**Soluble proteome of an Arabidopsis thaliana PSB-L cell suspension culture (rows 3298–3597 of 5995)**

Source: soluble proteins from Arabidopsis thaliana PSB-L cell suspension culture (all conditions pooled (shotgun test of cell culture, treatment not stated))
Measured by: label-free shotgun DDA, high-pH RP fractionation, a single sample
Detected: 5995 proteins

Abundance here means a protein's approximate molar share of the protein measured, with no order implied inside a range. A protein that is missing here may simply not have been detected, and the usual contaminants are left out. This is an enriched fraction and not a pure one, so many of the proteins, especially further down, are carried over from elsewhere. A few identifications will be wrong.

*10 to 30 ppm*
AAA1 (Katanin p60 ATPase-containing subunit A1) [Q9SEX2]
AAH (Allantoate deiminase) [O49434]
AFPH2 (AFP homolog 2) [Q9SV55]
AHA1 (ATPase 1, plasma membrane-type) [P20649]
ALDH3H1 (Aldehyde dehydrogenase family 3 member H1) [Q70DU8]
ALEU (Thiol protease aleurain) [Q8H166]
AP1M1 (AP-1 complex subunit mu-1) [Q9SAC9]
AP22.66 (AT4g36960/C7A10_400) [Q94AC3]
AP3BA (AP3-complex subunit beta-A) [Q9M2T1]
APC8 (Anaphase-promoting complex subunit 8) [Q9STS3]
APUM6 (Pumilio homolog 6, chloroplastic) [Q9C5E7]
APXT (L-ascorbate peroxidase T, chloroplastic) [Q42593]
ARAC4/ARAC5 (Rac-like GTP-binding protein ARAC4) [Q38919]
At1g01930 (F22M8.6 protein) [Q9LPC8]
At1g03900 (Uncharacterized protein At1g03900) [Q681Q7]
At1g04290 (Thioesterase superfamily protein) [A0A1P8APX5]
At1g09900 (Pentatricopeptide repeat-containing protein At1g09900) [Q3EDF8]
At1g10490 (RNA cytidine acetyltransferase 1) [Q9XIK4]
At1g10580 (Pre-mRNA-processing factor 17) [A4FVN8]
At1g13730 (At1g13730) [Q9LMX6]
At1g14210 (Ribonuclease T2 family protein) [F4HUG9]
At1g19525 (Pentatricopeptide repeat-containing protein At1g19525) [Q940Z1]
At1g20410 (tRNA pseudouridine(55) synthase) [F4HSS8]
At1g20430 (Uncharacterized protein) [Q94B54]
At1g22440 (Alcohol dehydrogenase-like 2) [Q9SK87]
At1g22660 (Polynucleotide adenylyltransferase family protein) [F4I2Y2]
At1g26850 (Probable methyltransferase PMT2) [B9DFI7]
At1g29320 (At1g29320) [Q0V856]
At1g29350 (RNA polymerase II degradation factor-like protein (DUF1296)) [F4I1G1]
At1g30240 (Proline-, glutamic acid/leucine-rich protein) [A8MQA6]
At1g30300 (At1g30300) [Q6NNG9]
At1g30820 (CTP synthase) [F4I6G9]
At1g45150 (Alpha-1,6-mannosyl-glycoprotein 2-beta-N-acetylglucosaminyltransferase) [Q7Y231]
At1g48170 (Proteasome assembly chaperone) [Q8VYQ0]
At1g48970 (Translation initiation factor eIF2B subunit delta) [F4I048]
At1g66430 (Probable fructokinase-6, chloroplastic) [Q9C524]
At1g67320 (Probable DNA primase large subunit) [Q84WJ2]
At1g69340 (Appr-1-p processing enzyme family protein) [Q94JV1]
At1g73090 (At1g73090) [Q8LF02]
At1g75210 (HAD-superfamily hydrolase, subfamily IG, 5'-nucleotidase) [A0A1P8AMS8]
At1g78780 (Pathogenesis-related family protein) [A8MS14]
At2g03780 (At2g03780) [Q8GZ75]
At2g04230 (F-box/FBD/LRR-repeat protein At2g04230) [Q6NKX3]
At2g17670 (Pentatricopeptide repeat-containing protein At2g17670) [Q84J71]
At2g19870 (rRNA methyltransferase 1, mitochondrial) [Q8W497]
At2g26860 (FBD-associated F-box protein At2g26860) [Q84X02]
At2g28430 (At2g28430/T1B3.5) [Q9SKM7]
At2g32600 (At2g32600/T26B15.16) [O80897]
At2g34750 (RNA polymerase I specific transcription initiation factor RRN3 protein) [Q8L643]
At2g34840 (Coatomer subunit epsilon-2) [O64748]
At2g37435 (Cystatin/monellin superfamily protein) [Q58FY9]
At2g39670 (At2g39670/F17A14.4) [O48815]
At2g39960 (Signal peptidase complex subunit 2) [P58684]
At2g40860/At2g40870 (Protein kinase and PP2C-like domain-containing protein) [Q940A2]
At2g44020 (Transcription termination factor MTERF4, chloroplastic) [O80572]
At2g44525 (NADH dehydrogenase [ubiquinone] 1 alpha subcomplex assembly factor 3) [Q8RUX8]
At2g46420 (Helicase with zinc finger protein) [B3H5Y3]
At2g47250 (Probable pre-mRNA-splicing factor ATP-dependent RNA helicase DEAH3) [O22899]
At3g01160 (Pre-rRNA-processing ESF1-like protein) [Q9MAC6]
At3g02730 (Thioredoxin F1, chloroplastic) [Q9XFH8]
At3g02880 (Probable inactive receptor kinase At3g02880) [Q9M8T0]
At3g09800 (Coatomer subunit zeta-2) [Q84LG4]
At3g13800 (Metallo-hydrolase/oxidoreductase superfamily protein) [F4JEJ3]
At3g15750 (Essential protein Yae1, N-terminal) [Q9LW04]
At3g21215 (RNA-binding (RRM/RBD/RNP motifs) family protein) [Q9LU37]
At3g21360 (Clavaminate synthase-like protein At3g21360) [Q9LIG0]
At3g24080 (KRR1 family protein) [A0A1I9LNC1]
At3g27180 (At3g27180) [B3DNP3]
At3g50370 (Uncharacterized protein) [A0A1I9LPZ1]
At3g51120 (Zinc finger CCCH domain-containing protein 44) [Q9SD34]
At3g54440 (beta-galactosidase) [Q8RWQ2]
At3g54980 (Pentatricopeptide repeat-containing protein At3g54980, mitochondrial) [Q9SV46]
At3g60260 (ELMO/CED-12 family protein) [F4JAP3]
At3g62360 (Carbohydrate-binding-like fold) [A0A1I9LSH2]
At4g02290 (Endoglucanase 17) [O81416]
At4g09250 (SPla/RYanodine receptor (SPRY) domain-containing protein) [Q9SMS3]
At4g12770 (Auxilin-related protein 2) [Q0WQ57]
At4g14096 (F-box/LRR-repeat protein At4g14096) [Q94B46]
At4g24730 (Manganese-dependent ADP-ribose/CDP-alcohol diphosphatase) [Q9SB68]
At4g26310 (Elongation factor P (EF-P) family protein) [Q940K8]
At4g26480 (KH domain-containing protein At4g26480) [Q0WLR1]
At4g28820 (At4g28820) [Q67Y48]
At4g32960 (BRISC and BRCA1-A complex member 1) [O82638]
At4g33940 (ARM repeat superfamily protein) [Q8L5Z0]
At4g39880 (Large ribosomal subunit protein uL23m) [Q9SMR5]
At5g01800 (Pulmonary surfactant-associated protein B) [Q9LZW6]
At5g02890 (At5g02890) [Q9LYZ6]
At5g04440 (RAP release 2, galactose-binding-like domain protein, putative (DUF1997)) [A0A1P8BG49]
At5g05200 (Uncharacterized aarF domain-containing protein kinase At5g05200, chloroplastic) [Q9ASX5]
At5g08320 (At5g08320) [Q9FTA3]
At5g08650 (Translation factor GUF1 homolog, chloroplastic) [Q9FNM5]
At5g09450 (Pentatricopeptide repeat-containing protein At5g09450, mitochondrial) [Q94B59]
At5g10060 (At5g10060) [Q8GUK8]
At5g12850 (Zinc finger CCCH domain-containing protein 56) [Q9LXV4]
At5g13200 (GEM-like protein 5) [Q9LYV6]
At5g16210 (AT5g16210/T21H19_130) [Q8VYW7]
At5g24760 (Alcohol dehydrogenase-like 6) [Q8LEB2]
At5g24810 (ABC1 family protein) [Q93YN5]
At5g28830 (Calcium-binding EF hand family protein) [F4KA19]
At5g30495 (Fcf2 pre-rRNA processing protein) [F4KCY1]
At5g42100 (Glucan endo-1,3-beta-glucosidase 10) [Q9FHX5]
At5g47970 (tRNA-dihydrouridine synthase) [A0A1P8BFB0]
At5g50100 (Uncharacterized protein At5g50100, chloroplastic) [Q8W485]
At5g53180 (Polypyrimidine tract-binding protein homolog 2) [Q9FGL9]
At5g53330 (Proline-rich cell wall protein-like) [Q8LG11]
At5g58410 (E3 ubiquitin-protein ligase listerin) [Q9FGI1]
At5g60250 (RBR-type E3 ubiquitin transferase) [Q9LSS2]
At5g65490 (Protein ecdysoneless homolog) [Q9LSM5]
ATG4B (Cysteine protease ATG4b) [Q9M1Y0]
atpE (ATP synthase epsilon chain, chloroplastic) [P09468]
ATXR2 (Histone-lysine N-methyltransferase ATXR2) [Q5PP37]
AUG3 (AUGMIN subunit 3) [Q0WQE7]
AUG5 (AUGMIN subunit 5) [Q9FMB4]
BCCP2 (Biotin carboxyl carrier protein of acetyl-CoA carboxylase 2, chloroplastic) [Q9LLC1]
BEN1 (Protein BRI1-5 ENHANCED 1) [O22133]
BGAL1 (Beta-galactosidase 1) [Q9SCW1]
BRCC36A (At1g80210/F18B13_28) [Q8RW94]
BRIZ1 (BRAP2 RING ZnF UBP domain-containing protein 1) [E5KGE0]
BRR2C (DExH-box ATP-dependent RNA helicase DExH14) [Q9FNQ1]
BSL2 (Serine/threonine-protein phosphatase BSL2) [Q9SJF0]
BXL6 (Probable beta-D-xylosidase 6) [Q9LXA8]
CAMTA3 (Calmodulin-binding transcription activator 3) [Q8GSA7]
CATHB3 (Cathepsin B-like protease 3) [Q94K85]
CBP20 (Nuclear cap-binding protein subunit 2) [Q9XFD1]
CLB (Calcium-dependent lipid-binding protein) [Q9LEX1]
CLC2 (Clathrin light chain 2) [O04209]
CLPX2 (CLP protease regulatory subunit CLPX2, mitochondrial) [F4K7F6]
COG1 (Conserved oligomeric Golgi complex subunit 1) [Q9FFF3]
COG3 (Conserved oligomeric Golgi complex subunit 3) [F4HQ84]
CRD1 (Magnesium-protoporphyrin IX monomethyl ester [oxidative] cyclase, chloroplastic) [Q9M591]
CRWN4 (Protein CROWDED NUCLEI 4) [Q9FLH0]
CUL3A (Cullin-3A) [Q9ZVH4]
CYCLASE2 (Cyclase-like protein 2) [Q94JT5]
CYP81D8 (Cytochrome P450, family 81, subfamily D, polypeptide 8) [Q9SZT7]
CYP97B3 (Cytochrome P450 97B3, chloroplastic) [O23365]
DBR4 (Double-stranded RNA-binding protein 4) [Q8H1D4]
DCP2 (mRNA-decapping enzyme subunit 2) [Q8GW31]
DHFS (Dihydrofolate synthetase) [F4JYE9]
DJA6 (Chaperone protein dnaJ A6, chloroplastic) [Q9SJZ7]
DL4860W (Polyketide cyclase / dehydrase and lipid transport protein) [F4JP95]
DLD (D-lactate dehydrogenase [cytochrome], mitochondrial) [Q94AX4]
DRM2 (DNA (cytosine-5)-methyltransferase DRM2) [Q9M548]
ECI1 (Enoyl-CoA delta isomerase 1, peroxisomal) [O04469]
EHD2 (EH domain-containing protein 2) [B3LF48]
ELC (Protein ELC) [Q9LHG8]
ELI5 (Phenylacetaldehyde synthase) [Q8RY79]
ELP4 (Elongator complex protein 4) [Q9C778]
EMB2247 (Valine--tRNA ligase, chloroplastic/mitochondrial 2) [F4KE63]
EPSIN3 (Clathrin interactor EPSIN 3) [Q93YP4]
ERD14 (Dehydrin ERD14) [P42763]
ESP3 (Pre-mRNA-splicing factor ATP-dependent RNA helicase DEAH1) [Q8VY00]
ESP4 (HEAT repeat-containing protein) [A0A1P8B9H4]
EXPRS (carnosine N-methyltransferase) [Q8RWX2]
F14K14.16 (F24J5.3) [Q9S7X9]
F19C24.19 (At1g51580) [Q9C553]
F22G10.8 (At1g53640/F22G10.8) [Q9C8L9]
F24M12.50 (At3g51010) [Q9SD44]
F26G5_50 (At3g44100) [Q9LXQ2]
F28D10_40 (non-specific serine/threonine protein kinase) [Q9FYC5]
FEY (Dehydrogenase/reductase SDR family member FEY) [F4JJR8]
FHY1 (Flavin mononucleotide hydrolase 1, chloroplatic) [Q84VZ1]
FLA1 (Fasciclin-like arabinogalactan protein 1) [Q9FM65]
FRO1 (NADH dehydrogenase [ubiquinone] iron-sulfur protein 4, mitochondrial) [Q9FJW4]
FTRA1 (Ferredoxin-thioredoxin reductase subunit A1, chloroplastic) [Q9FHL4]
FTSH5 (ATP-dependent zinc metalloprotease FTSH 5, chloroplastic) [Q9FH02]
G6PD1 (Glucose-6-phosphate 1-dehydrogenase 1, chloroplastic) [Q43727]
GATB (Glutamyl-tRNA(Gln) amidotransferase subunit B, chloroplastic/mitochondrial) [Q9FV81]
GDPD1 (Glycerophosphodiester phosphodiesterase GDPD1, chloroplastic) [Q9SGA2]
GFA2 (Chaperone protein dnaJ GFA2, mitochondrial) [Q8GWW8]
GGP5 (Gamma-glutamyl peptidase 5) [O82225]
GNL1 (ARF guanine-nucleotide exchange factor GNL1) [Q9FLY5]
GPP1 ((DL)-glycerol-3-phosphatase 1, mitochondrial) [F4JTE7]
GRDP1 (Glycine-rich domain-containing protein 1) [Q9ZQ47]
GYRA (DNA gyrase subunit A, chloroplastic/mitochondrial) [Q9CAF6]
HEN1 (Small RNA 2'-O-methyltransferase) [Q9C5Q8]
HISN3 (1-(5-phosphoribosyl)-5-[(5-phosphoribosylamino)methylideneamino] imidazole-4-carboxamide isomerase HISN3, chloroplastic) [O82782]
HPAT1 (Hydroxyproline O-arabinosyltransferase 1) [Q8W4E6]
IBR3 (Probable acyl-CoA dehydrogenase IBR3) [Q8RWZ3]
IDH3 (Isocitrate dehydrogenase [NAD] regulatory subunit 3, mitochondrial) [O81796]
IPT9 (tRNA dimethylallyltransferase 9) [Q9C5J6]
ISPF (2-C-methyl-D-erythritol 2,4-cyclodiphosphate synthase, chloroplastic) [Q9CAK8]
KIN13B (Kinesin-like protein KIN-13B) [Q940Y8]
KIN14A (Kinesin-like protein KIN-14A) [Q9LX99]
KIN5D (Kinesin-like protein KIN-5D) [Q9LZU5]
KLCR1 (Protein KINESIN LIGHT CHAIN-RELATED 1) [O81629]
KLCR3 (Protein KINESIN LIGHT CHAIN-RELATED 3) [F4HSX9]
LARP1C (La-related protein 1C) [Q94K80]
LARP6B (La-related protein 6B) [O80567]
LPA3 (Protein LPA3) [Q8H0W0]
LSD1 (Protein LSD1) [P94077]
LTPG31 (Non-specific lipid transfer protein GPI-anchored 31) [Q8VYI9]
LUH (Transcriptional corepressor LEUNIG_HOMOLOG) [O48847]
MCI2.1 (P-loop containing nucleoside triphosphate hydrolases superfamily protein) [Q9FII8]
MDF20.11 (RNA-binding (RRM/RBD/RNP motifs) family protein) [F4K4Y6]
MED20A (Mediator of RNA polymerase II transcription subunit 20a) [Q6NPF4]
MED32 (Mediator of RNA polymerase II transcription subunit 32) [Q84VW5]
MED9 (Mediator of RNA polymerase II transcription subunit 9) [Q8RWA2]
MEE40 (Pentatricopeptide repeat-containing protein At3g53700, chloroplastic) [Q9LFF1]
MFDX2/MFDX1 (Adrenodoxin-like protein 2, mitochondrial) [Q8S904]
MJI6.21 (Cofactor-independent phosphoglycerate mutase) [Q9LHK9]
MMS19 (MMS19 nucleotide excision repair protein homolog) [Q0WVF8]
MNJ8.8 (ARM repeat superfamily protein) [Q9FHT6]
MOS4 (Pre-mRNA-splicing factor SPF27 homolog) [Q949S9]
MTERF33 (Mitochondrial transcription termination factor family protein) [Q9STG7]
MTG10.5 (2-(3-amino-3-carboxypropyl)histidine synthase subunit 1) [Q8RWW3]
MTG13.11 (Low-density receptor-like protein) [A8MS48]
MUA2.15 (GCK domain-containing protein) [Q9FKL7]
MUD21.5 (Ran-binding protein in the microtubule-organising centre protein) [F4K250]
MXK3.5 (Programmed cell death 2 C-terminal domain-containing protein) [A0A1P8BBQ2]
NAGLU (Alpha-N-acetylglucosaminidase) [Q9FNA3]
NEDP1 (NEDD8-specific protease 1) [Q9LSS7]
NIC1 (Nicotinamidase 1) [Q8S8F9]
NLE1 (Notchless protein homolog) [Q9FLX9]
NOC3 (Nucleolar complex-associated protein 3) [F4IDJ0]
NOC4 (Protein NUCLEOLAR COMPLEX ASSOCIATED 4) [F4IMH3]
NOP2B (26S rRNA (cytosine-C(5))-methyltransferase NOP2B) [Q8VYM6]
NUB1 (At2g12550) [Q500V3]
NUDT2 (Nudix hydrolase 2) [Q94B74]
NUP43 (Nuclear pore complex protein NUP43) [Q24JJ9]
NUP58 (Nuclear pore complex protein NUP58) [Q8RWH9]
NUP93A (Nuclear pore complex protein NUP93A) [O22224]
OSB4 (Protein OSB4, chloroplastic) [Q9FYJ2]
OVA4 (Tryptophan--tRNA ligase, chloroplastic/mitochondrial) [Q8RXE9]
OXR5 (TLD-domain containing nucleolar protein) [Q9FKA3]
PAE5 (Pectin acetylesterase 5) [Q9SR22]
PANK1 (Pantothenate kinase 1) [O80765]
PAPS1 (Nuclear poly(A) polymerase 1) [Q9LMT2]
PCO4 (cysteine dioxygenase) [A0A1P8B2S7]
PDC4/PDC3 (Pyruvate decarboxylase 4) [Q9M040]
PEX22 (Peroxisome biogenesis protein 22) [Q9LSX7]
PHB6 (Prohibitin-6, mitochondrial) [Q9SIL6]
PHIP1 (Phragmoplastin interacting protein 1) [Q9M3B8]
PHOX3 (Protein PHOX3) [F4K487]
PI4KA1 (Phosphatidylinositol 4-kinase alpha 1) [Q9SXA1]
PMI1 (Protein PLASTID MOVEMENT IMPAIRED 1) [Q9C8E6]
PPI1 (Proton pump-interactor 1) [O23144]
PPOX2 (Pyridoxine/pyridoxamine 5'-phosphate oxidase 2) [Q9ZPY1]
PPX1/PPX2 (Serine/threonine-protein phosphatase PP-X isozyme 1) [P48529]
PRFB1 (Peptide chain release factor PrfB1, chloroplastic) [Q9LVY0]
PRP18A (Pre-mRNA-splicing factor 18) [Q9SA55]
PRP38 (Pre-mRNA-splicing factor 38) [Q8LB54]
PSA3 (Photosystem I assembly factor PSA3, chloroplastic) [Q9M3C6]
PSB33 (Rieske (2Fe-2S) domain-containing protein) [Q9C9I7]
PTAC10 (Protein PLASTID TRANSCRIPTIONALLY ACTIVE 10) [F4JF21]
PTEN2B (Phosphatidylinositol 3,4,5-trisphosphate 3-phosphatase and protein-tyrosine-phosphatase PTEN2B) [Q8H106]
PUF2 (Paramyosin) [Q8LPK7]
PVA12 (Vesicle-associated protein 1-2) [Q9SHC8]
RABA4A (Ras-related protein RABA4a) [Q9FJN8]
RABE1C (Ras-related protein RABE1c) [P28186]
RAD23A (Probable ubiquitin receptor RAD23a) [Q84L32]
RAD23B (Ubiquitin receptor RAD23b) [Q84L33]
RAF1.1 (Rubisco accumulation factor 1.1, chloroplastic) [Q9LKR8]
RCF3 (RNA-binding KH domain-containing protein RCF3) [Q8W4B1]
RFS5 (Probable galactinol--sucrose galactosyltransferase 5) [Q9FND9]
RH17 (DEAD-box ATP-dependent RNA helicase 17) [Q7XJN0]
RH21 (DEAD-box ATP-dependent RNA helicase 21) [P93008]
RHF2A (E3 ubiquitin-protein ligase RHF2A) [Q9ZT42]
RICE2 (Protein RISC-INTERACTING CLEARING 3'-5' EXORIBONUCLEASE 2) [Q9FNG3]
RIQ2 (Transmembrane protein, putative (DUF1118)) [Q94F10]
RLK902 (Probable inactive receptor kinase RLK902) [Q9LVI6]
RNL (tRNA ligase 1) [Q0WL81]
RNS2 (Ribonuclease 2) [P42814]
RPL26A (Large ribosomal subunit protein uL24z) [P51414]
RPL6 (Large ribosomal subunit protein uL6c) [O23049]
rpoB (DNA-directed RNA polymerase subunit beta) [P50546]
RSA1 (Protein SHORT ROOT IN SALT MEDIUM 1) [F4IS91]
SCAMP3/SCAMP5 (Secretory carrier-associated membrane protein 3) [Q9M5P2]
SEH1 (Protein SEH1) [Q93VR9]
SKIP30 (F-box/kelch-repeat protein SKIP30) [Q9M1W7]
SSL12 (Protein STRICTOSIDINE SYNTHASE-LIKE 12) [P94111]
STR4 (Rhodanese-like domain-containing protein 4, chloroplastic) [Q9M158]
T18N14.110 (Pulmonary surfactant-associated protein B) [Q9SCT5]
T2E22.27 (Polynucleotidyl transferase, ribonuclease H-like superfamily protein) [Q9LHG7]
T9C5.90 (Uncharacterized protein T9C5.90) [Q9SCK9]
TFIIB2 (Transcription initiation factor IIB-2) [Q9SS44]
TGH (G patch domain-containing protein TGH) [Q8GXN9]
TIG (Trigger factor-like protein TIG, Chloroplastic) [Q8S9L5]
TMS (Transducin family protein / WD-40 repeat family protein) [F4K0R0]
TOC34 (Translocase of chloroplast 34, chloroplastic) [Q38906]
TOC75-3 (Protein TOC75-3, chloroplastic) [Q9STE8]
TON1B (Protein TONNEAU 1b) [Q9FQ24]
TOPP9 (Serine/threonine-protein phosphatase PP1 isozyme 9) [Q9M9W3]
TRO (Protein TRAUCO) [Q9C8J7]
TRS120 (Trafficking protein particle complex II-specific subunit 120 homolog) [Q9FY61]
TRS130 (Trafficking protein particle complex II-specific subunit 130 homolog) [F4K0C4]
TYRAAT1 (Arogenate dehydrogenase 1, chloroplastic) [Q944B6]
UBC35 (Ubiquitin-conjugating enzyme E2 35) [Q94A97]
UBP1A (Oligouridylate-binding protein 1A) [Q9SYG4]
UBP24 (Ubiquitin carboxyl-terminal hydrolase 24) [Q9FPS3]
UMK1 (Probable UMP-CMP kinase 1) [Q8VY84]
VCL1 (Protein VACUOLELESS1) [Q93VQ0]
VIR (Protein virilizer homolog) [F4J8G7]
VPS26B (Vacuolar protein sorting-associated protein 26B) [Q9T091]
VPS28-1 (Vacuolar protein sorting-associated protein 28 homolog 1) [O65421]
VPS3 (Vacuolar sorting protein 3) [F4I312]
VPS54 (Vacuolar protein sorting-associated protein 54, chloroplastic) [F4JT76]
WHY2 (Single-stranded DNA-binding protein WHY2, mitochondrial) [Q8VYF7]
WIN2 (Probable protein phosphatase 2C 59) [Q8RXV3]
WNK11 (Probable serine/threonine-protein kinase WNK11) [Q6ICW6]
Z97340.18 (At4g16100) [Q940I8]